**Proteins released from live Helicobacter pylori J99 into buffer without protease (rows 1–266 of 798)**

Live H. pylori J99 cells scraped from agar were washed and incubated for 10 minutes in a sucrose-containing buffer with the protease's formulation buffer but no trypsin. The cells were then pelleted and the filtered supernatant was analysed. This is the control for trypsin surface shaving: it captures proteins shed, secreted or released by the lysis of a small fraction of cells.

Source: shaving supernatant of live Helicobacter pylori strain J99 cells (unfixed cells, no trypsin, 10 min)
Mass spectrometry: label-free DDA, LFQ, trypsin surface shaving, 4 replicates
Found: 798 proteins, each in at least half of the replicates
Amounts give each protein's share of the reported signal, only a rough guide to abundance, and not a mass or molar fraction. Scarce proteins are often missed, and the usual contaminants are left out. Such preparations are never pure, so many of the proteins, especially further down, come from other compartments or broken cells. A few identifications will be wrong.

1. groEL (Chaperonin GroEL) | 5.5%
2. katA (Catalase) | 4.4%
3. ureB (Urease subunit beta) | 3.6%
4. ahpC (Alkyl hydroperoxide reductase C) | 3.5%
5. groES (Co-chaperonin GroES) | 2.6%
6. ureA (Urease subunit alpha) | 2.4%
7. fldA (Flavodoxin) | 1.8%
8. tuf (Elongation factor Tu) | 1.5%
9. jhp_0161 (Putative peptidyl-prolyl cis-trans isomerase jhp_0161) | 1.5%
10. icd (Isocitrate dehydrogenase [NADP]) | 1.5%
11. amiE (Aliphatic amidase) | 1.4%
12. jhp_0632 (HYDANTOIN UTILIZATION) | 1.4%
13. dnaK (Chaperone protein DnaK) | 1.4%
14. gltA (Citrate synthase) | 1.4%
15. acnB (Aconitate hydratase B) | 1.2%
16. jhp_1494 (UPF0174 protein jhp_1494) | 1.2%
17. jhp_0633 (HYDANTOIN UTILIZATION) | 1.2%
18. rplL (Large ribosomal subunit protein bL12) | 1.1%
19. trxB (Thioredoxin reductase) | 1.1%
20. trxA (Thioredoxin) | 1%
21. jhp_1351 (THIOREDOXIN) | 1%
22. rpsA (Small ribosomal subunit protein bS1) | 1%
23. jhp_0216 (Putative) | 0.96%
24. fba (Fructose-bisphosphate aldolase) | 0.93%
25. msrAB (Peptide methionine sulfoxide reductase MsrA/MsrB) | 0.9%
26. jhp_0301 (Putative) | 0.89%
27. fusA (Elongation factor G) | 0.88%
28. tig (Trigger factor) | 0.81%
29. jhp_0118 (Putative) | 0.8%
30. pepF (OLIGOPEPTIDASE) | 0.79%
31. jhp_0546 (Methyl-accepting chemotaxis protein (MCP)) | 0.75%
32. jhp_1030 (ZINC-DEPENDENT ALCOHOL DEHYDROGENASE) | 0.74%
33. clpB (Chaperone protein ClpB) | 0.66%
34. dps (DNA protection during starvation protein) | 0.64%
35. ileS (Isoleucine--tRNA ligase) | 0.63%
36. fumC (Fumarate hydratase class II) | 0.61%
37. cagA (Cytotoxicity-associated immunodominant antigen) | 0.59%
38. efp (Elongation factor P) | 0.58%
39. oorA (SUBUNIT OF 2-OXOGLUTARATE OXIDOREDUCTASE) | 0.58%
40. tsf (Elongation factor Ts) | 0.58%
41. dnaN (Beta sliding clamp) | 0.57%
42. rpoBC (Bifunctional DNA-directed RNA polymerase subunit beta-beta') | 0.56%
43. bipA (Large ribosomal subunit assembly factor BipA) | 0.56%
44. acpP (Acyl carrier protein) | 0.55%
45. hup (DNA-binding protein HU) | 0.54%
46. tpx (Thiol peroxidase) | 0.5%
47. jhp_0631 (Putative) | 0.47%
48. rplK (Large ribosomal subunit protein uL11) | 0.47%
49. aspA (Aspartate ammonia-lyase) | 0.47%
50. rplY (Large ribosomal subunit protein bL25) | 0.47%
51. jhp_0720 (Putative) | 0.45%
52. rpmC (Large ribosomal subunit protein uL29) | 0.45%
53. grpE (Protein GrpE) | 0.41%
54. leuS (Leucine--tRNA ligase) | 0.41%
55. ribH (6,7-dimethyl-8-ribityllumazine synthase) | 0.38%
56. jhp_0602 (PROCESSING PROTEASE) | 0.37%
57. oorB (SUBUNIT OF 2-OXOGLUTARATE OXIDOREDUCTASE) | 0.37%
58. glnA (Glutamine synthetase) | 0.36%
59. pepA (Cytosol aminopeptidase) | 0.36%
60. scoA (Succinyl-CoA:3-ketoacid coenzyme A transferase subunit A) | 0.35%
61. pta (Phosphate acetyltransferase) | 0.35%
62. rpmE (Large ribosomal subunit protein bL31) | 0.35%
63. thl (ACETYL-COA ACETYLTRANSFERASE) | 0.35%
64. rplQ (Large ribosomal subunit protein bL17) | 0.34%
65. rplI (Large ribosomal subunit protein bL9) | 0.33%
66. jhp_0658 (Putative) | 0.33%
67. fabG (3-oxoacyl-[acyl-carrier-protein] reductase) | 0.33%
68. jhp_1469 (Putative) | 0.32%
69. rplO (Large ribosomal subunit protein uL15) | 0.32%
70. ppiA (Peptidyl-prolyl cis-trans isomerase) | 0.32%
71. putA (L-glutamate gamma-semialdehyde dehydrogenase) | 0.32%
72. orf1 (Putative) | 0.31%
73. jhp_0156 (Putative) | 0.31%
74. rdxA (Oxygen-insensitive NADPH nitroreductase) | 0.31%
75. porA (Pyruvate ferrodoxin oxidoreductase) | 0.31%
76. ackA (Acetate kinase) | 0.31%
77. jhp_0260 (Putative) | 0.3%
78. pheT (Phenylalanine--tRNA ligase beta subunit) | 0.3%
79. trxB_2 (THIOREDOXIN REDUCTASE) | 0.3%
80. jhp_0892 (Putative) | 0.3%
81. fabB (3-oxoacyl-[acyl-carrier-protein] synthase 2) | 0.29%
82. jhp_0766 (Putative) | 0.29%
83. pepQ (Proline peptidase) | 0.28%
84. jhp_0971 (Neuraminyllactose-binding hemagglutinin) | 0.28%
85. cheY1 (Chemotaxis protein CheY1) | 0.28%
86. jhp_0657 (Putative) | 0.28%
87. rplB (Large ribosomal subunit protein uL2) | 0.28%
88. jhp_1163 (Putative) | 0.28%
89. pdxJ (Pyridoxine 5'-phosphate synthase) | 0.26%
90. jhp_0295 (Putative) | 0.26%
91. rplJ (Large ribosomal subunit protein uL10) | 0.26%
92. guaB (Inosine-5'-monophosphate dehydrogenase) | 0.26%
93. hcpC (Putative beta-lactamase HcpC) | 0.24%
94. jhp_1112 (carbonic anhydrase) | 0.23%
95. aspB (Aminotransferase) | 0.23%
96. ppa (Inorganic pyrophosphatase) | 0.23%
97. jhp_1148 (Cytochrome c-553) | 0.23%
98. rplF (Large ribosomal subunit protein uL6) | 0.22%
99. fabD (Malonyl CoA-acyl carrier protein transacylase) | 0.22%
100. jhp_0907 (Putative) | 0.22%
101. rpoA (DNA-directed RNA polymerase subunit alpha) | 0.22%
102. jhp_0411 (ZINC PROTEASE) | 0.21%
103. hcpD (Putative beta-lactamase HcpD) | 0.21%
104. jhp_1206 (Putative) | 0.21%
105. porB (Pyruvate ferrodoxin oxidoreductase) | 0.21%
106. htpG (Chaperone protein HtpG) | 0.21%
107. jhp_0648 (Putative) | 0.21%
108. jhp_0437 (Catalase-related peroxidase) | 0.21%
109. glyA (Serine hydroxymethyltransferase) | 0.2%
110. eno (Enolase) | 0.2%
111. aroQ (3-dehydroquinate dehydratase) | 0.2%
112. argS (Arginine--tRNA ligase) | 0.2%
113. jhp_0870 (Outer membrane protein) | 0.19%
114. edd (Phosphogluconate dehydratase) | 0.19%
115. serA (D-3-phosphoglycerate dehydrogenase) | 0.19%
116. dapD (2,3,4,5-TETRAHYDROPYRIDINE-2-CARBOXYLATE N-SUCCINYLTRANSFERASE) | 0.19%
117. copP (COP-associated protein) | 0.18%
118. rplA (Large ribosomal subunit protein uL1) | 0.18%
119. ftnA (Bacterial non-heme ferritin) | 0.17%
120. gatB (Aspartyl/glutamyl-tRNA(Asn/Gln) amidotransferase subunit B) | 0.17%
121. rplU (Large ribosomal subunit protein bL21) | 0.16%
122. oorD (SUBUNIT OF 2-OXOGLUTARATE OXIDOREDUCTASE) | 0.16%
123. jhp_0668 (Putative) | 0.15%
124. kdsA (2-dehydro-3-deoxyphosphooctonate aldolase) | 0.15%
125. surE (5'-nucleotidase SurE) | 0.15%
126. hypB (Hydrogenase/urease maturation factor HypB) | 0.15%
127. jhp_0420 (Putative) | 0.15%
128. oorC (SUBUNIT OF 2-OXOGLUTARATE OXIDOREDUCTASE) | 0.15%
129. ggt (Glutathione hydrolase proenzyme) | 0.15%
130. jhp_0119 (Putative) | 0.14%
131. lpxA (Acyl-[acyl-carrier-protein]--UDP-N-acetylglucosamine O-acyltransferase) | 0.14%
132. jhp_0620 (LIPOPOLYSACCHARIDE BIOSYNTHESIS PROTEIN) | 0.14%
133. htrA (PROTEASE DO) | 0.14%
134. rpsG (Small ribosomal subunit protein uS7) | 0.14%
135. jhp_0218 (Putative) | 0.14%
136. fabH (Beta-ketoacyl-[acyl-carrier-protein] synthase III) | 0.14%
137. clpP (ATP-dependent Clp protease proteolytic subunit) | 0.13%
138. jhp_0887 (Putative) | 0.13%
139. porG (Pyruvate ferrodoxin oxidoreductase) | 0.13%
140. jhp_0977 (Uncharacterized HIT-like protein jhp_0977) | 0.13%
141. jhp_0253 (Putative) | 0.13%
142. fabI (Enoyl-[acyl-carrier-protein] reductase [NADH] FabI) | 0.13%
143. accC (Biotin carboxylase) | 0.13%
144. cheA (histidine kinase) | 0.13%
145. rpsM (Small ribosomal subunit protein uS13) | 0.13%
146. jhp_0467 (Putative) | 0.12%
147. nrdA (Ribonucleoside-diphosphate reductase subunit alpha) | 0.12%
148. jhp_1347 (Putative) | 0.12%
149. zwf (Glucose-6-phosphate 1-dehydrogenase) | 0.12%
150. jhp_0858 (Probable tautomerase jhp_0858) | 0.12%
151. jhp_1205 (Putative) | 0.12%
152. rplC (Large ribosomal subunit protein uL3) | 0.12%
153. jhp_0996 (Putative) | 0.12%
154. jhp_0294 (Putative) | 0.12%
155. ald (Alanine dehydrogenase 1) | 0.12%
156. jhp_0409 (Short chain dehydrogenase) | 0.12%
157. jhp_0557 (Putative) | 0.12%
158. frr (Ribosome-recycling factor) | 0.12%
159. guaA (GMP synthase [glutamine-hydrolyzing]) | 0.12%
160. metG (Methionine--tRNA ligase) | 0.12%
161. recA (Protein RecA) | 0.12%
162. greA (Transcription elongation factor GreA) | 0.12%
163. ppsA (Phosphoenolpyruvate synthase) | 0.12%
164. mtnN (Aminodeoxyfutalosine nucleosidase) | 0.12%
165. hemL (Glutamate-1-semialdehyde 2,1-aminomutase) | 0.11%
166. jhp_1400 (Putative) | 0.11%
167. pgl (6-phosphogluconolactonase) | 0.11%
168. thrC (Threonine synthase) | 0.11%
169. ndk (Nucleoside diphosphate kinase) | 0.11%
170. proS (Proline--tRNA ligase) | 0.11%
171. vdlD (Protein VdlD) | 0.11%
172. tal (Transaldolase) | 0.11%
173. luxS (S-ribosylhomocysteine lyase) | 0.11%
174. scoB (Succinyl-CoA:3-ketoacid coenzyme A transferase subunit B) | 0.11%
175. hemE (Uroporphyrinogen decarboxylase) | 0.11%
176. rpsJ (Small ribosomal subunit protein uS10) | 0.1%
177. jhp_0207 (Nitrogen fixation protein NifU) | 0.1%
178. jhp_1457 (Putative) | 0.099%
179. pgk (Phosphoglycerate kinase) | 0.098%
180. rpsF (Small ribosomal subunit protein bS6) | 0.098%
181. tktA (Transketolase) | 0.097%
182. rplR (Large ribosomal subunit protein uL18) | 0.095%
183. bcp (Putative peroxiredoxin bcp) | 0.095%
184. prc (CARBOXYL-TERMINAL PROTEASE) | 0.094%
185. porD (Pyruvate ferrodoxin oxidoreductase) | 0.092%
186. hemN (Oxygen-independent coproporphyrinogen III oxidase) | 0.092%
187. slyD (FKBP-type peptidyl-prolyl cis-trans isomerase SlyD) | 0.091%
188. metB (Cystathionine gamma-synthase) | 0.089%
189. fbp (Fructose-1,6-bisphosphatase class 1) | 0.086%
190. adk (Adenylate kinase) | 0.085%
191. fur (Ferric uptake regulation protein) | 0.085%
192. rplE (Large ribosomal subunit protein uL5) | 0.085%
193. rpmB (Large ribosomal subunit protein bL28) | 0.085%
194. gatC (Glutamyl-tRNA(Gln) amidotransferase subunit C) | 0.083%
195. jhp_0012 (Putative) | 0.081%
196. speE (Polyamine aminopropyltransferase) | 0.081%
197. frdA (Fumarate reductase flavoprotein subunit) | 0.08%
198. jhp_0088 (Keto-acid dehydrogenase) | 0.08%
199. rpsD (Small ribosomal subunit protein uS4) | 0.078%
200. sodB (Superoxide dismutase [Fe]) | 0.075%
201. dapA (4-hydroxy-tetrahydrodipicolinate synthase) | 0.075%
202. jhp_1004 (Putative) | 0.074%
203. jhp_0381 (TRANSCRIPTIONAL REGULATOR) | 0.074%
204. pcrA (DNA 3'-5' helicase) | 0.074%
205. lysS (Lysine--tRNA ligase) | 0.073%
206. rpsS (Small ribosomal subunit protein uS19) | 0.073%
207. jhp_1354 (CYTOCHROME C PEROXIDASE) | 0.073%
208. eda (2-dehydro-3-deoxy-phosphogluconate aldolase) | 0.07%
209. gpmI (2,3-bisphosphoglycerate-independent phosphoglycerate mutase) | 0.069%
210. serS (Serine--tRNA ligase) | 0.069%
211. jhp_0511 (Putative) | 0.069%
212. jhp_0336 (Putative) | 0.068%
213. accB (Biotin carboxyl carrier protein of acetyl-CoA carboxylase) | 0.067%
214. ssb (Single-stranded DNA-binding protein) | 0.067%
215. gap_2 (GLYCERALDEHYDE 3-PHOSPHATE DEHYDROGENASE) | 0.067%
216. jhp_0350 (Putative) | 0.066%
217. gltX2 (GlutamylGlutaminyl-tRNA synthetase) | 0.066%
218. aroF (Phospho-2-dehydro-3-deoxyheptonate aldolase) | 0.066%
219. babA (Outer membrane protein-adhesin) | 0.063%
220. ligA (DNA ligase) | 0.062%
221. aspS (Aspartate--tRNA(Asp/Asn) ligase) | 0.062%
222. flaA (Flagellin A) | 0.062%
223. lpp20 (LPP20 lipoprotein) | 0.061%
224. thrS (Threonine--tRNA ligase) | 0.061%
225. trpB (Tryptophan synthase beta chain) | 0.061%
226. purD (Phosphoribosylamine--glycine ligase) | 0.061%
227. jhp_1470 (Putative) | 0.061%
228. hcpA (Beta-lactamase HcpA) | 0.061%
229. nuoG (NADH oxidoreductase I) | 0.061%
230. glmU (Bifunctional protein GlmU) | 0.06%
231. rplX (Large ribosomal subunit protein uL24) | 0.06%
232. jhp_1144 (Putative) | 0.059%
233. glk (Glucokinase) | 0.059%
234. hslV (ATP-dependent protease subunit HslV) | 0.058%
235. pheS (Phenylalanine--tRNA ligase alpha subunit) | 0.058%
236. jhp_0149 (Probable transcriptional regulatory protein jhp_0149) | 0.058%
237. ychF (Ribosome-binding ATPase YchF) | 0.058%
238. dapE (Succinyl-diaminopimelate desuccinylase) | 0.057%
239. amiF (Formamidase) | 0.057%
240. jhp_0553 (Efflux transporter) | 0.057%
241. jhp_1196 (Phosphohexosemutase) | 0.057%
242. pyrB (Aspartate carbamoyltransferase catalytic subunit) | 0.056%
243. iscS (Cysteine desulfurase IscS) | 0.056%
244. rpsU (Small ribosomal subunit protein bS21) | 0.056%
245. panB (3-methyl-2-oxobutanoate hydroxymethyltransferase) | 0.055%
246. ftsZ (Cell division protein FtsZ) | 0.055%
247. jhp_1071 (Putative) | 0.055%
248. pyrC' (Probable dihydroorotase-like protein) | 0.054%
249. jhp_0717 (Putative) | 0.054%
250. thyX (Flavin-dependent thymidylate synthase) | 0.053%
251. jhp_0839 (Putative) | 0.052%
252. lysC (Aspartokinase) | 0.052%
253. ribA (GTP cyclohydrolase-2) | 0.052%
254. atpD (ATP synthase subunit beta) | 0.052%
255. atpA (ATP synthase subunit alpha) | 0.052%
256. rplD (Large ribosomal subunit protein uL4) | 0.051%
257. jhp_0710 (Putative) | 0.05%
258. aroB (3-dehydroquinate synthase) | 0.05%
259. gatA (Glutamyl-tRNA(Gln) amidotransferase subunit A) | 0.049%
260. dapB (4-hydroxy-tetrahydrodipicolinate reductase) | 0.049%
261. jhp_1409 (site-specific DNA-methyltransferase (adenine-specific)) | 0.048%
262. nadC (Probable nicotinate-nucleotide pyrophosphorylase [carboxylating]) | 0.048%
263. jhp_1416 (Putative) | 0.048%
264. jhp_0673 (Uncharacterized aminotransferase jhp_0673) | 0.047%
265. asd (Aspartate-semialdehyde dehydrogenase) | 0.047%
266. cheV_1 (Chemotaxis protein) | 0.047%

The supernatant is dominated by abundant cytoplasmic proteins such as GroEL, catalase, the urease subunits, AhpC and GroES. This fits release from lysed cells. Urease and GroEL are also known to attach to the H. pylori surface after autolysis of neighbouring cells. The cytotoxin-associated antigen CagA is also detected among the more abundant proteins.